== Serine/threonine-protein phosphatase PP1-gamma catalytic subunit (ppp1cc) in Xenopus tropicalis ==

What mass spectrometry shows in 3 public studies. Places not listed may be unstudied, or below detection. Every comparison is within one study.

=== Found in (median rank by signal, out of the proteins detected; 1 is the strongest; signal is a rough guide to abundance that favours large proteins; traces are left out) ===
* embryo  #550 of 1900 (1 study)
* toe tip  #600 of 2300 (1 study)
* back skin  #680 of 2100 (1 study)
* toe tip with claw  #870 of 2100 (1 study)

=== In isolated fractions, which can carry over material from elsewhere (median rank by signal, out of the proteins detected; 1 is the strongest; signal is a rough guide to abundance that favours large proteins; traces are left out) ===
* skin, stratum corneum  #340 of 1200 (1 study)